Protein abundance in human epithelial ovarian carcinoma tumour tissue, clear cell and other subtypes combined (rows 1–209 of 4403)

Surgical tumour tissue from patients with epithelial ovarian carcinoma was digested and profiled by isobaric-tag proteomics. The cases are mainly clear cell ovarian carcinoma, the second most common epithelial subtype and one that responds poorly to standard platinum-based chemotherapy, together with other subtypes such as endometrioid carcinoma. Here all cases are combined to give an overall picture of what these tumours contain.

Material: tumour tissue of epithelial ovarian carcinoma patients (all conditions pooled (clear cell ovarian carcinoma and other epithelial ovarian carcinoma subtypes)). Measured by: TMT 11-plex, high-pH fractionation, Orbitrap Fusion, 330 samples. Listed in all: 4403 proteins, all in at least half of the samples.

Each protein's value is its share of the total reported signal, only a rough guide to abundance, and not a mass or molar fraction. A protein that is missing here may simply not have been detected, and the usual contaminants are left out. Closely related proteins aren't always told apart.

Symbol	Protein name	Amount (ppm)	Seen in
ALB	Albumin	31000	330/330
COL6A3	Collagen alpha-3(VI) chain	13000	330/330
ACTB	Actin, cytoplasmic 1	11000	330/330
VIM	Vimentin	9800	330/330
MYH9	Myosin-9	9200	330/330
PLEC	Plectin	8200	330/330
COL1A1	Collagen alpha-1(I) chain	7800	330/330
FLNA	Filamin-A	7300	330/330
GAPDH	Glyceraldehyde-3-phosphate dehydrogenase	7300	330/330
C3	Complement C3	6600	330/330
PKM	Pyruvate kinase PKM	6500	330/330
TF	Serotransferrin	6300	330/330
FGA	Fibrinogen alpha chain	6200	330/330
KRT8	Keratin, type II cytoskeletal 8	6200	330/330
COL1A2	Collagen alpha-2(I) chain	5800	330/330
ENO1	Alpha-enolase	5600	330/330
FGG	Fibrinogen gamma chain	5600	330/330
HBB	Hemoglobin subunit beta	5600	330/330
H4C1	Histone H4	5600	330/330
FN1	Fibronectin	5500	330/330
AHNAK	Neuroblast differentiation-associated protein AHNAK	5400	330/330
EEF1A1	Elongation factor 1-alpha 1	5300	310/330
HSPA8	Heat shock cognate 71 kDa protein	5300	330/330
IGHG1	Immunoglobulin heavy constant gamma 1	4900	330/330
FBN1	Fibrillin-1	4700	330/330
HSP90AB1	Heat shock protein HSP 90-beta	4700	330/330
KRT19	Keratin, type I cytoskeletal 19	4600	330/330
ANXA4	Annexin A4	4600	330/330
HSP90B1	Endoplasmin	4400	330/330
FGB	Fibrinogen beta chain	4300	330/330
LMNA	Prelamin-A/C	4300	330/330
PGK1	Phosphoglycerate kinase 1	4200	330/330
H1-4	Histone H1.4	4200	330/330
TUBB	Tubulin beta chain	4000	330/330
HP	Haptoglobin	3800	330/330
KRT7	Keratin, type II cytoskeletal 7	3800	330/330
HBA1	Hemoglobin subunit alpha	3800	330/330
ALDOA	Fructose-bisphosphate aldolase A	3700	330/330
ANXA2	Annexin A2	3600	330/330
HSPG2	Basement membrane-specific heparan sulfate proteoglycan core protein	3600	330/330
EEF2	Elongation factor 2	3600	330/330
SERPINA1	Alpha-1-antitrypsin	3600	330/330
HSPA5	Endoplasmic reticulum chaperone BiP	3500	330/330
ACTN4	Alpha-actinin-4	3400	330/330
PRKDC	DNA-dependent protein kinase catalytic subunit	3300	330/330
P4HB	Protein disulfide-isomerase	3300	330/330
VCL	Vinculin	3300	330/330
COL12A1	Collagen alpha-1(XII) chain	3200	330/330
APOA1	Apolipoprotein A-I	3200	330/330
DYNC1H1	Cytoplasmic dynein 1 heavy chain 1	3200	330/330
TLN1	Talin-1	3200	330/330
RRBP1	Ribosome-binding protein 1	3100	330/330
PDIA3	Protein disulfide-isomerase A3	3000	330/330
PPIA	Peptidyl-prolyl cis-trans isomerase A	3000	330/330
NCL	Nucleolin	2900	330/330
HNRNPA2B1	Heterogeneous nuclear ribonucleoproteins A2/B1	2900	330/330
TUBA1C	Tubulin alpha-1C chain	2900	330/330
CLTC	Clathrin heavy chain 1	2900	330/330
MSN	Moesin	2900	330/330
ATP5F1A	ATP synthase F(1) complex subunit alpha, mitochondrial	2900	330/330
LAMA5	Laminin subunit alpha-5	2800	330/330
YWHAZ	14-3-3 protein zeta/delta	2800	330/330
COL6A1	Collagen alpha-1(VI) chain	2800	330/330
KRT18	Keratin, type I cytoskeletal 18	2700	330/330
TKT	Transketolase	2700	330/330
HSPD1	60 kDa heat shock protein, mitochondrial	2600	330/330
FLNB	Filamin-B	2600	330/330
RPS27A	Ubiquitin-ribosomal protein eS31 fusion protein	2500	330/330
HSP90AA1	Heat shock protein HSP 90-alpha	2500	330/330
LAMC1	Laminin subunit gamma-1	2500	330/330
H3C1	Histone H3.1	2400	330/330
ATP5F1B	ATP synthase F(1) complex subunit beta, mitochondrial	2400	330/330
HNRNPU	Heterogeneous nuclear ribonucleoprotein U	2300	330/330
IGHA1	Immunoglobulin heavy constant alpha 1	2300	330/330
H2BC18	Histone H2B type 2-F	2300	280/330
DSP	Desmoplakin	2300	330/330
UBA1	Ubiquitin-like modifier-activating enzyme 1	2200	330/330
TPI1	Triosephosphate isomerase	2200	330/330
SPTAN1	Spectrin alpha chain, non-erythrocytic 1	2100	330/330
PDIA4	Protein disulfide-isomerase A4	2100	330/330
LDHA	L-lactate dehydrogenase A chain	2100	330/330
PRDX1	Peroxiredoxin-1	2100	330/330
NPM1	Nucleophosmin	2100	330/330
TUBB4B	Tubulin beta-4B chain	2000	330/330
GSN	Gelsolin	2000	330/330
COL6A2	Collagen alpha-2(VI) chain	2000	330/330
HSPA1B	Heat shock 70 kDa protein 1B	2000	330/330
LAMB1	Laminin subunit beta-1	2000	330/330
VCP	Transitional endoplasmic reticulum ATPase	2000	330/330
PPIB	Peptidyl-prolyl cis-trans isomerase B	1900	330/330
IGKC	Immunoglobulin kappa constant	1900	330/330
IGLC2	Immunoglobulin lambda constant 2	1900	330/330
HSPA9	Stress-70 protein, mitochondrial	1900	330/330
LDHB	L-lactate dehydrogenase B chain	1900	330/330
MDH2	Malate dehydrogenase, mitochondrial	1900	330/330
IQGAP1	Ras GTPase-activating-like protein IQGAP1	1900	330/330
HNRNPC	Heterogeneous nuclear ribonucleoproteins C1/C2	1900	330/330
COL14A1	Collagen alpha-1(XIV) chain	1800	330/330
A2M	Alpha-2-macroglobulin	1800	330/330
HNRNPM	Heterogeneous nuclear ribonucleoprotein M	1800	330/330
CKAP4	Cytoskeleton-associated protein 4	1800	330/330
SPTBN1	Spectrin beta chain, non-erythrocytic 1	1800	330/330
C4B	Complement C4-B	1800	330/330
GSTP1	Glutathione S-transferase P	1700	330/330
CP	Ceruloplasmin	1700	330/330
ANXA5	Annexin A5	1700	330/330
HSPB1	Heat shock protein beta-1	1700	330/330
IGHG3	Immunoglobulin heavy constant gamma 3	1700	330/330
PFN1	Profilin-1	1700	330/330
HNRNPK	Heterogeneous nuclear ribonucleoprotein K	1600	330/330
LMNB1	Lamin-B1	1600	330/330
ANXA1	Annexin A1	1600	330/330
IGHG2	Immunoglobulin heavy constant gamma 2	1600	330/330
MYH10	Myosin-10	1500	330/330
XRCC6	X-ray repair cross-complementing protein 6	1500	330/330
CFL1	Cofilin-1	1500	330/330
CCT8	T-complex protein 1 subunit theta	1500	330/330
CFH	Complement factor H	1500	330/330
RPS3	Small ribosomal subunit protein uS3	1500	330/330
RPL4	Large ribosomal subunit protein uL4	1500	330/330
MYOF	Myoferlin	1500	330/330
NID2	Nidogen-2	1500	330/330
FBLN1	Fibulin-1	1500	330/330
RPS3A	Small ribosomal subunit protein eS1	1500	330/330
MVP	Major vault protein	1500	330/330
PRDX2	Peroxiredoxin-2	1500	330/330
FASN	Fatty acid synthase	1400	330/330
ATP1A1	Sodium/potassium-transporting ATPase subunit alpha-1	1400	330/330
TPM4	Tropomyosin alpha-4 chain	1400	330/330
AGRN	Agrin	1400	330/330
GPI	Glucose-6-phosphate isomerase	1400	330/330
LTF	Lactotransferrin	1400	330/330
CALR	Calreticulin	1400	330/330
EZR	Ezrin	1300	330/330
HPX	Hemopexin	1300	330/330
CFB	Complement factor B	1300	330/330
ANXA6	Annexin A6	1300	330/330
IDH2	Isocitrate dehydrogenase [NADP], mitochondrial	1300	330/330
LRPPRC	Leucine-rich PPR motif-containing protein, mitochondrial	1300	330/330
XRCC5	X-ray repair cross-complementing protein 5	1300	330/330
CNDP2	Cytosolic non-specific dipeptidase	1300	330/330
RPS2	Small ribosomal subunit protein uS5	1300	330/330
RPS4X	Small ribosomal subunit protein eS4, X isoform	1300	330/330
HK1	Hexokinase-1	1300	330/330
H1-5	Histone H1.5	1300	330/330
HADHA	Trifunctional enzyme subunit alpha, mitochondrial	1300	330/330
TAGLN	Transgelin	1300	330/330
BGN	Biglycan	1300	330/330
EIF4A1	Eukaryotic initiation factor 4A-I	1300	330/330
GANAB	Neutral alpha-glucosidase AB	1200	330/330
VCAN	Versican core protein	1200	330/330
DDX17	Probable ATP-dependent RNA helicase DDX17	1200	330/330
RPL3	Large ribosomal subunit protein uL3	1200	330/330
RBMX	RNA-binding motif protein, X chromosome	1200	330/330
AHCY	Adenosylhomocysteinase	1200	330/330
PHB2	Prohibitin-2	1200	330/330
IGHM	Immunoglobulin heavy constant mu	1200	330/330
SERPINH1	Serpin H1	1200	330/330
RPN1	Dolichyl-diphosphooligosaccharide--protein glycosyltransferase subunit 1	1200	330/330
VTN	Vitronectin	1200	330/330
DHX9	ATP-dependent RNA helicase A	1200	330/330
RPL7A	Large ribosomal subunit protein eL8	1200	330/330
COPA	Coatomer subunit alpha	1200	330/330
TGFBI	Transforming growth factor-beta-induced protein ig-h3	1200	330/330
TUFM	Elongation factor Tu, mitochondrial	1200	330/330
TALDO1	Transaldolase	1200	330/330
SFPQ	Splicing factor, proline- and glutamine-rich	1100	330/330
LUM	Lumican	1100	330/330
SLC25A5	ADP/ATP translocase 2	1100	330/330
COL18A1	Collagen alpha-1(XVIII) chain	1100	330/330
TRIM28	Transcription intermediary factor 1-beta	1100	330/330
NUMA1	Nuclear mitotic apparatus protein 1	1100	330/330
HNRNPA1	Heterogeneous nuclear ribonucleoprotein A1	1100	330/330
RPL7	Large ribosomal subunit protein uL30	1100	330/330
TGM2	Protein-glutamine gamma-glutamyltransferase 2	1100	330/330
RPL8	Large ribosomal subunit protein uL2	1100	330/330
PLG	Plasminogen	1100	330/330
LMNB2	Lamin-B2	1100	330/330
SOD2	Superoxide dismutase [Mn], mitochondrial	1100	330/330
NONO	Non-POU domain-containing octamer-binding protein	1100	330/330
GLUD1	Glutamate dehydrogenase 1, mitochondrial	1100	330/330
CCT3	T-complex protein 1 subunit gamma	1100	330/330
RACK1	Small ribosomal subunit protein RACK1	1100	330/330
HP1BP3	Heterochromatin protein 1-binding protein 3	1100	330/330
RPS9	Small ribosomal subunit protein uS4	1100	330/330
RAB1A	Ras-related protein Rab-1A	1100	330/330
PGD	6-phosphogluconate dehydrogenase, decarboxylating	1000	330/330
ACTN1	Alpha-actinin-1	1000	330/330
ILF3	Interleukin enhancer-binding factor 3	1000	330/330
WDR1	WD repeat-containing protein 1	1000	330/330
CAND1	Cullin-associated NEDD8-dissociated protein 1	1000	330/330
PDIA6	Protein disulfide-isomerase A6	1000	330/330
SERPINA3	Alpha-1-antichymotrypsin	1000	330/330
PDCD6IP	Programmed cell death 6-interacting protein	1000	330/330
NME2	Nucleoside diphosphate kinase B	1000	330/330
ACTA2	Actin, aortic smooth muscle	1000	230/330
MACROH2A1	Core histone macro-H2A.1	1000	330/330
CCT4	T-complex protein 1 subunit delta	1000	330/330
EEF1G	Elongation factor 1-gamma	1000	330/330
RPS11	Small ribosomal subunit protein uS17	1000	330/330
NPEPPS	Puromycin-sensitive aminopeptidase	1000	330/330
PABPC1	Polyadenylate-binding protein 1	990	330/330
RPL23A	Large ribosomal subunit protein uL23	990	330/330
CTNNA1	Catenin alpha-1	980	330/330
CANX	Calnexin	970	330/330
PHB1	Prohibitin 1	970	330/330
C4A	Complement C4-A	960	330/330
YWHAE	14-3-3 protein epsilon	960	330/330
IDH1	Isocitrate dehydrogenase [NADP] cytoplasmic	950	330/330

Plasma proteins such as albumin, fibrinogen chains, haemoglobin, transferrin, complement C3 and immunoglobulin rank high, reflecting blood retained in the resected tissue. Stromal extracellular matrix proteins, including collagens I, VI and XII, fibronectin and fibrillin-1, sit alongside the simple-epithelium keratins 7, 8 and 19 and annexin A4. Each sample is therefore a mixture of tumour cells, stroma and blood, not purified carcinoma cells.